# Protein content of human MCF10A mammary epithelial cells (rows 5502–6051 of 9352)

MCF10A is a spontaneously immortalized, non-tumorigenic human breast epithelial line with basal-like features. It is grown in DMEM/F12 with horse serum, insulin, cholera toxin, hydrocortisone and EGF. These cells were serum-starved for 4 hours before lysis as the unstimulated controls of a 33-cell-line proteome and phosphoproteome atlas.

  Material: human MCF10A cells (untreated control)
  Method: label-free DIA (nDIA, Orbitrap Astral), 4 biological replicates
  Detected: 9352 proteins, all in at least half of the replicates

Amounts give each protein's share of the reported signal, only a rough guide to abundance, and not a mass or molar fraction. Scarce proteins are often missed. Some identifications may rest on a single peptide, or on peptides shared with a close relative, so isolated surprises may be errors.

Rank	Gene	Abundance (ppm)
5502	CACUL1	12
5503	CHAF1B	12
5504	GID8	12
5505	KIF22	12
5506	BAIAP2L2	12
5507	SLC25A44	12
5508	CYP4X1	12
5509	POLR2M	12
5510	DNAJC21	12
5511	TLR2	12
5512	NAB1	12
5513	ACAD10	12
5514	RAPGEF2	12
5515	TSEN15	12
5516	AFAP1	12
5517	RIOK2	12
5518	NAA80	12
5519	KLHDC8A	12
5520	AGFG2	12
5521	TFDP1	12
5522	SRR	12
5523	ATP8B1	12
5524	EVI2B	12
5525	ATE1	12
5526	TDRKH	12
5527	LYRM2	12
5528	EMC10	12
5529	TDRD3	12
5530	AP4M1	12
5531	RRN3	12
5532	SPTY2D1	12
5533	BLTP3A	12
5534	SLC35E1	12
5535	GFER	12
5536	CDK4	12
5537	CDC26	12
5538	COX14	12
5539	CERS6	12
5540	MARS2	12
5541	PI4KB	12
5542	MSL2	12
5543	TBC1D2B	12
5544	AMPD3	12
5545	SETDB1	12
5546	MAST2	12
5547	IRS1	12
5548	MANBA	12
5549	DGCR8	12
5550	CCDC59	12
5551	ANKRD13A	12
5552	ST13P5	12
5553	TGFBRAP1	12
5554	SNX24	12
5555	TNFRSF10B	12
5556	SETD2	12
5557	SAMD1	12
5558	ZNF512	11
5559	CLN3	11
5560	TANGO2	11
5561	QSOX1	11
5562	ERCC5	11
5563	GON4L	11
5564	RAMAC	11
5565	MTSS2	11
5566	NBL1	11
5567	SLC25A23	11
5568	TAPT1	11
5569	DIAPH3	11
5570	SMPDL3B	11
5571	MELTF	11
5572	PNPLA2	11
5573	TTC17	11
5574	MSRB3	11
5575	KAT7	11
5576	SHPRH	11
5577	RPP14	11
5578	SH3BP1	11
5579	FNBP1	11
5580	GON7	11
5581	GMNN	11
5582	ZCCHC10	11
5583	CYP4B1	11
5584	GABARAPL2	11
5585	ATRAID	11
5586	UBE2B	11
5587	TMEM223	11
5588	EVL	11
5589	PTCD1	11
5590	PTPN3	11
5591	GAMT	11
5592	PLPP2	11
5593	AGPAT2	11
5594	CNNM4	11
5595	CAPS	11
5596	BCL9L	11
5597	TRAPPC9	11
5598	SLC1A4	11
5599	HAUS5	11
5600	NHSL1	11
5601	NSRP1	11
5602	MRM1	11
5603	MLST8	11
5604	CRYBG2	11
5605	GALT	11
5606	DMAC2L	11
5607	SRGAP1	11
5608	ANKRD50	11
5609	NDC80	11
5610	CTCF	11
5611	KDM4B	11
5612	DCP1A	11
5613	TBC1D22B	11
5614	VPS37B	11
5615	SNUPN	11
5616	TSEN54	11
5617	VMA22	11
5618	MLLT11	11
5619	FOSL2	11
5620	INPP5K	11
5621	GLCCI1	11
5622	SMC6	11
5623	TOP3A	11
5624	PRMT7	11
5625	TMUB1	11
5626	PICK1	11
5627	FBLN1	11
5628	HTD2	11
5629	SDR16C5	11
5630	SMG7	11
5631	FAM8A1	11
5632	PIP4K2A	11
5633	TUSC2	11
5634	SMYD2	11
5635	FYCO1	11
5636	RHBDD2	11
5637	HEATR6	11
5638	EMSY	11
5639	AP3M2	11
5640	SEC14L1	11
5641	MTHFSD	11
5642	POLB	11
5643	ZC2HC1A	11
5644	AMPH	11
5645	SMC5	11
5646	RNGTT	11
5647	ELP5	11
5648	FIBP	11
5649	OS9	11
5650	CDC37L1	11
5651	FAM83G	11
5652	COMMD8	11
5653	ZFYVE9	11
5654	INPP5D	11
5655	SHARPIN	11
5656	FBXO4	11
5657	NOTCH2	11
5658	CNBP	11
5659	CXXC1	11
5660	CYP1B1	11
5661	HIRIP3	11
5662	GSDMA	11
5663	MGA	11
5664	AP4E1	11
5665	ATP6V0A2	11
5666	ZNF428	11
5667	BBOX1	11
5668	ELF1	11
5669	LMBR1	11
5670	B3GAT3	11
5671	TRIM14	11
5672	COQ2	11
5673	DICER1	11
5674	AP1S2	11
5675	RPAP2	11
5676	PACS2	11
5677	CRYAB	11
5678	C1orf52	11
5679	PLD2	11
5680	B4GAT1	11
5681	ABAT	11
5682	CHML	11
5683	KMT2A	11
5684	BIN1	11
5685	PDCD2	11
5686	ASH1L	11
5687	ANGEL2	11
5688	CELSR2	11
5689	EIF4ENIF1	11
5690	CTNNAL1	11
5691	SIRT5	11
5692	TEFM	11
5693	HDAC7	11
5694	IFITM2	11
5695	GIT2	11
5696	KLF5	11
5697	C14orf119	11
5698	RMDN2	11
5699	SLC25A40	11
5700	ERBB2	11
5701	RNF220	11
5702	SELENOS	11
5703	EXT2	11
5704	CBX4	11
5705	PTTG1IP	11
5706	XXYLT1	11
5707	GNAO1	11
5708	PLPP1	11
5709	MCUB	11
5710	DYM	11
5711	NFATC2IP	11
5712	LCN2	11
5713	CCDC91	11
5714	PIK3CB	11
5715	MCUR1	11
5716	CWC25	11
5717	TEP1	11
5718	ZFYVE1	11
5719	GSDMC	11
5720	NEBL	11
5721	IGF1R	11
5722	PTPRS	11
5723	ZNF592	11
5724	HDDC3	11
5725	FER	11
5726	AGA	11
5727	GCC2	11
5728	KCMF1	11
5729	ECHDC3	11
5730	FYB1	11
5731	NCOA6	11
5732	HELLS	11
5733	PANK3	11
5734	KCTD1	11
5735	OPLAH	11
5736	ENOSF1	11
5737	DSN1	11
5738	OR8J3	11
5739	CTIF	11
5740	CANT1	11
5741	NFKBIA	11
5742	RRP36	11
5743	CEP290	11
5744	SLC39A1	11
5745	ZYG11B	11
5746	GULP1	11
5747	FBXW9	11
5748	CSNK1G1	11
5749	NRP2	11
5750	KHNYN	11
5751	CLGN	11
5752	DHX35	11
5753	SDR39U1	11
5754	PLCB4	11
5755	TSPAN9	11
5756	MAPKBP1	11
5757	RAD18	11
5758	SH3D19	11
5759	USP6NL	11
5760	URGCP	11
5761	RPUSD2	11
5762	DSC3	11
5763	PPP1R21	11
5764	FGD1	11
5765	AP1S3	11
5766	DCUN1D3	10
5767	RUFY3	10
5768	ILRUN	10
5769	ALKBH4	10
5770	CHPF2	10
5771	MTMR14	10
5772	ITGB1BP1	10
5773	PLAT	10
5774	CBLL1	10
5775	KIF16B	10
5776	CDK13	10
5777	TRUB2	10
5778	SLC49A4	10
5779	ELAVL2	10
5780	FAAH	10
5781	NAB2	10
5782	RALGAPA2	10
5783	CARD19	10
5784	GINS2	10
5785	ZDHHC6	10
5786	TNFAIP8	10
5787	SYTL1	10
5788	TUBA8	10
5789	FAM210B	10
5790	HEMK2	10
5791	EP400	10
5792	MED10	10
5793	TUSC3	10
5794	ANKRD52	10
5795	TMEM69	10
5796	PFKFB3	10
5797	SRCAP	10
5798	SPNS1	10
5799	ZDHHC20	10
5800	CPA4	10
5801	RAB1C	10
5802	TRAPPC2/TRAPPC2B	10
5803	C1orf198	10
5804	INAVA	10
5805	CAPN15	10
5806	FBXL12	10
5807	HYI	10
5808	NOL8	10
5809	DNAJC5	10
5810	FIGNL1	10
5811	ATP9A	10
5812	METTL2B	10
5813	SMG9	10
5814	EHMT1	10
5815	MAPK12	10
5816	HEATR5A	10
5817	DYRK2	10
5818	TMEM9	10
5819	KATNB1	10
5820	TMEM40	10
5821	PMF1	10
5822	RAB11A	10
5823	FLRT3	10
5824	NOA1	10
5825	ANAPC10	10
5826	GPAT4	10
5827	COL18A1	10
5828	FBXO30	10
5829	PATJ	10
5830	ADCY6	10
5831	KDF1	10
5832	GET1	10
5833	F8A1	10
5834	TCF7L2	10
5835	NCOA3	10
5836	TMEM160	10
5837	WDR45B	10
5838	VPS41	10
5839	YAE1	10
5840	UBASH3B	10
5841	GINS3	10
5842	TRMU	10
5843	CDK17	10
5844	ITGA4	10
5845	UEVLD	10
5846	CIC	10
5847	IREB2	10
5848	ZNF280C	10
5849	CHPF	10
5850	CLSTN1	10
5851	MPP7	10
5852	PHLDB1	10
5853	SS18	10
5854	PAFAH2	10
5855	NUF2	10
5856	SUDS3	10
5857	CHEK1	10
5858	VPS8	10
5859	ITPR1	10
5860	CEP97	10
5861	ETS2	10
5862	DGKD	10
5863	MEX3B	10
5864	UBTD2	9.9
5865	NUDT6	9.9
5866	ECD	9.9
5867	SP3	9.9
5868	NMRK1	9.9
5869	ETV6	9.9
5870	TMEM177	9.9
5871	MAP2K7	9.9
5872	INPP4A	9.9
5873	AP4B1	9.9
5874	RBBP8	9.9
5875	GMEB2	9.9
5876	ATAD2B	9.9
5877	SPC25	9.9
5878	DAAM1	9.9
5879	MYO19	9.9
5880	TUBGCP6	9.9
5881	LAGE3	9.9
5882	PDCD2L	9.9
5883	ITGAE	9.9
5884	SPATA18	9.9
5885	JAK1	9.9
5886	TAF4	9.9
5887	STXBP5L	9.9
5888	HPS5	9.9
5889	TAB2	9.9
5890	TMEM179B	9.8
5891	SMOC1	9.8
5892	C6orf47	9.8
5893	KIAA2013	9.8
5894	GTSE1	9.8
5895	BET1L	9.8
5896	WDR41	9.8
5897	MACC1	9.8
5898	ABHD5	9.8
5899	NFYA	9.8
5900	RASAL2	9.8
5901	ABTB3	9.8
5902	TMLHE	9.8
5903	PGK2	9.8
5904	MRGBP	9.8
5905	ABCD1	9.8
5906	SCNN1B	9.8
5907	KLHL42	9.8
5908	TMC6	9.8
5909	BRD7	9.8
5910	FZD2	9.8
5911	DENND10	9.8
5912	RBKS	9.8
5913	PPTC7	9.8
5914	KCTD10	9.8
5915	RNASEH2B	9.8
5916	MARK1	9.7
5917	MYH4	9.7
5918	TLR3	9.7
5919	PRKD1	9.7
5920	TM7SF2	9.7
5921	C1GALT1	9.7
5922	TDRP	9.7
5923	MPV17	9.7
5924	MST1R	9.7
5925	BTG1	9.7
5926	CTH	9.7
5927	PTDSS2	9.7
5928	NKTR	9.7
5929	CHMP4C	9.7
5930	CCDC18	9.7
5931	CDK6	9.7
5932	HSPG2	9.7
5933	MRPL35	9.7
5934	PREPL	9.7
5935	POMK	9.7
5936	ATP13A3	9.7
5937	HMGN2	9.7
5938	MYPN	9.7
5939	POLR2D	9.7
5940	ANKRD27	9.7
5941	C5orf22	9.7
5942	CUL7	9.7
5943	SAMD9L	9.7
5944	SLC37A2	9.6
5945	BAG4	9.6
5946	CHCHD10	9.6
5947	CTDNEP1	9.6
5948	GALNT12	9.6
5949	RBSN	9.6
5950	WDR45	9.6
5951	LRRC14	9.6
5952	ZSWIM8	9.6
5953	HDAC8	9.6
5954	CLEC2B	9.6
5955	SORT1	9.6
5956	MYO5C	9.6
5957	MGMT	9.6
5958	INCENP	9.6
5959	SPHK2	9.6
5960	NSMAF	9.6
5961	PHKA2	9.6
5962	SEPSECS	9.6
5963	AKTIP	9.5
5964	SLC11A2	9.5
5965	TENT2	9.5
5966	RARRES1	9.5
5967	LAMB2	9.5
5968	USP36	9.5
5969	EPHB3	9.5
5970	RPL26L1	9.5
5971	FLVCR1	9.5
5972	VPS37C	9.5
5973	LRCH4	9.5
5974	GPCPD1	9.5
5975	TIMM10B	9.5
5976	STK35	9.5
5977	TJP3	9.5
5978	MYO18B	9.5
5979	JMY	9.5
5980	CDCA8	9.5
5981	GPRC5C	9.5
5982	WDR89	9.5
5983	PSMG4	9.5
5984	C1orf174	9.5
5985	FAM169A	9.5
5986	RAB5IF	9.5
5987	AAR2	9.5
5988	CDCA5	9.5
5989	ASF1B	9.5
5990	DENND4A	9.5
5991	EZH1	9.5
5992	TMEM128	9.5
5993	SDHAF3	9.5
5994	CRELD1	9.5
5995	RFK	9.5
5996	MAP3K5	9.5
5997	NUDT12	9.5
5998	TBPL1	9.4
5999	MTG2	9.4
6000	ARMC9	9.4
6001	SNX14	9.4
6002	APAF1	9.4
6003	SLC27A1	9.4
6004	ZFC3H1	9.4
6005	MZT1	9.4
6006	REPIN1	9.4
6007	PRKAR1B	9.4
6008	CAMKK2	9.4
6009	CDS1	9.4
6010	OAS2	9.4
6011	NME4	9.4
6012	MBD1	9.4
6013	TOR3A	9.4
6014	TMEM181	9.4
6015	DNLZ	9.4
6016	KLHL36	9.3
6017	PIK3R2	9.3
6018	ELP4	9.3
6019	UVRAG	9.3
6020	TAF7	9.3
6021	CPNE8	9.3
6022	ANKRD10	9.3
6023	EPHX4	9.3
6024	MED19	9.3
6025	SIK3	9.3
6026	FAIM	9.3
6027	IFIH1	9.3
6028	TASOR2	9.3
6029	MED7	9.3
6030	NCS1	9.3
6031	DCAF11	9.3
6032	AFTPH	9.3
6033	MTERF3	9.3
6034	CEBPZOS	9.3
6035	PXK	9.3
6036	TMEM115	9.3
6037	CNOT6L	9.3
6038	RBM6	9.3
6039	TADA1	9.3
6040	PRDM10	9.3
6041	GPC6	9.3
6042	CSNK1G2	9.3
6043	MYO10	9.3
6044	FASTKD1	9.2
6045	NR2C2	9.2
6046	C18orf21	9.2
6047	CHCHD5	9.2
6048	SNX11	9.2
6049	DDX19B	9.2
6050	UBIAD1	9.2
6051	DNAJB2	9.2